== CBX2 interaction partners in nuclear extracts of human diffuse midline glioma cells ==

CBX2 is a chromobox protein that binds H3K27me3 and belongs to canonical Polycomb Repressive Complex 1 (cPRC1), together with a RING1/RNF2 ubiquitin ligase, a PCGF protein and polyhomeotic (PHC) proteins. CBX2 was immunoprecipitated from nuclear extracts of diffuse midline glioma cells, a childhood brain tumour driven by the H3K27M histone mutation. The same procedure on the parental cells serves as the background control.

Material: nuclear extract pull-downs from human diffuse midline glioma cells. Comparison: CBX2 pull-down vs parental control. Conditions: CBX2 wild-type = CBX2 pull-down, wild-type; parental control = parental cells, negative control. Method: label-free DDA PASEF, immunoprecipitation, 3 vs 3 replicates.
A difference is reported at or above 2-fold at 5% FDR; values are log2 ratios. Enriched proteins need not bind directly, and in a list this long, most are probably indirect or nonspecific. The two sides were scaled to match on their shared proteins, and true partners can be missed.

Of 890 proteins tested, 124 were enriched.

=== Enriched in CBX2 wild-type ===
symbol	log2 fold change	consistent replicates	q
CBX2	+9.2	3/3	7e-06
PHC2	+7.1	3/3	0.0002
RNF2	+6.9	3/3	2e-05
RING1	+4.3	3/3	4e-05
RBMX	+3.3	3/3	0.0001
PINX1	+3.1	3/3	5e-05
UPF3B	+3.0	3/3	0.01
DDX21	+2.8	3/3	4e-05
RPS7	+2.8	3/3	5e-05
RPL6	+2.7	3/3	4e-05
RSL1D1	+2.7	3/3	0.0001
NOP2	+2.6	3/3	0.0002
NCL	+2.4	3/3	0.0003
IGF2BP1	+2.4	3/3	5e-05
CDC5L	+2.4	3/3	0.0003
DKC1	+2.4	3/3	0.0007
HNRNPR	+2.4	3/3	0.003
RRP1	+2.3	3/3	0.0001
HNRNPU	+2.3	3/3	0.003
SAFB	+2.3	3/3	0.0006
RBM28	+2.2	3/3	0.002
BAZ1B	+2.1	3/3	0.0008
PRPF19	+2.1	3/3	0.003
POLR1G	+2.1	3/3	0.02
YBX1	+2.1	3/3	0.006
CBX8	+2.0	3/3	0.007
RBMXL1	+2.0	3/3	0.002
ILF3	+1.9	3/3	0.0006
SAFB2	+1.9	3/3	0.002
DDX24	+1.9	3/3	0.0006
PABPC1	+1.9	3/3	0.0002
ALYREF	+1.9	3/3	0.003
FUS	+1.9	3/3	0.01
HNRNPA3	+1.9	3/3	0.003
RALY	+1.9	3/3	0.0007
COPB2	+1.9	2/2	0.04
CCDC86	+1.9	3/3	0.002
DHX30	+1.9	3/3	0.0002
MDC1	+1.8	3/3	0.002
RRP15	+1.8	3/3	0.02
PRPF3	+1.8	3/3	0.0007
RRP1B	+1.8	3/3	0.0003
HNRNPM	+1.8	3/3	0.0003
HNRNPC	+1.7	3/3	0.0007
PABPC4	+1.7	3/3	0.0006
DHX9	+1.7	3/3	0.0005
RBM14	+1.7	3/3	0.0006
HNRNPA0	+1.7	3/3	0.003
RPL31	+1.6	3/3	0.0006
UTP14A	+1.6	3/3	0.0006
MRPL4	+1.6	3/3	0.002
PABPN1	+1.6	3/3	0.003
MTDH	+1.6	3/3	0.002
RPL15	+1.6	3/3	0.0006
DDX5	+1.6	3/3	0.0003
ILF2	+1.6	3/3	0.03
H1-10	+1.6	3/3	0.003
MRPL43	+1.6	3/3	0.01
RRP36	+1.5	3/3	0.02
REXO4	+1.5	3/3	0.0005
RPS13	+1.5	3/3	0.0005
HNRNPAB	+1.5	3/3	0.03
MRPS34	+1.5	3/3	0.003
RPL12	+1.5	3/3	0.003
CSNK2A1	+1.5	3/3	0.006
DDX18	+1.5	3/3	0.001
RPL4	+1.5	3/3	0.0004
RPL14	+1.4	3/3	0.003
HNRNPH1	+1.4	3/3	0.0005
PDCD11	+1.4	3/3	0.001
DDX3X	+1.4	3/3	0.0007
PRPF4	+1.4	3/3	0.004
VIM	+1.4	3/3	0.0006
XRN2	+1.4	3/3	0.003
MRPS22	+1.4	3/3	0.007
SUPT16H	+1.4	3/3	0.01
SMARCA5	+1.4	3/3	0.002
ACTB	+1.3	2/2	0.009
TAF15	+1.3	3/3	0.02
EBNA1BP2	+1.3	3/3	0.006
ZNF326	+1.3	3/3	0.003
KRI1	+1.3	3/3	0.007
AMOT	+1.3	3/3	0.0006
DDX17	+1.3	3/3	0.003
RPL7A	+1.3	3/3	0.002
ZC3HAV1	+1.3	3/3	0.0007
RPLP0	+1.3	3/3	0.005
BRIX1	+1.3	3/3	0.002
KHDRBS1	+1.3	3/3	0.001
MATR3	+1.3	3/3	0.003
RPL7	+1.2	3/3	0.001
MRPS26	+1.2	3/3	0.003
NKRF	+1.2	3/3	0.006
CCDC137	+1.2	3/3	0.009
MRPL23	+1.2	3/3	0.006
PRRC2C	+1.2	3/3	0.006
CAPRIN1	+1.1	3/3	0.005
LARP1	+1.1	3/3	0.03
HNRNPD	+1.1	3/3	0.01
HNRNPA1	+1.1	3/3	0.01
ESF1	+1.1	3/3	0.02
SRPK1	+1.1	3/3	0.01
YTHDC1	+1.1	3/3	0.008
RRP8	+1.1	3/3	0.002
SRSF9	+1.1	3/3	0.02
FXR2	+1.0	3/3	0.03
G3BP2	+1.0	3/3	0.007
RPL5	+1.0	3/3	0.02

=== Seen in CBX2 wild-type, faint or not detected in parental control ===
symbol	replicates detected
PHC1	3/3
SRSF10	3/3
TRA2A	3/3
PCGF2	3/3
RPL22L1	3/3
EWSR1	3/3
KIAA1671	3/3
RPF2	3/3
YTHDF2	3/3
FAM98A	3/3
PWP1	3/3
SCMH1	3/3
CHLSN	3/3
KRR1	3/3
ZCCHC9	3/3
PPAN	3/3

The strongest partners are the cPRC1 core: RNF2, RING1 and PHC2, with PHC1 and PCGF2 detected only with the bait; the paralogous chromobox protein CBX8 is also enriched. Many nucleolar, ribosomal and RNA-processing proteins such as nucleolin, DDX21, hnRNPs and ribosome biogenesis factors are also enriched. These may be bound indirectly through nucleic acid or through charged, disordered regions of CBX2, so they are not necessarily direct complex members.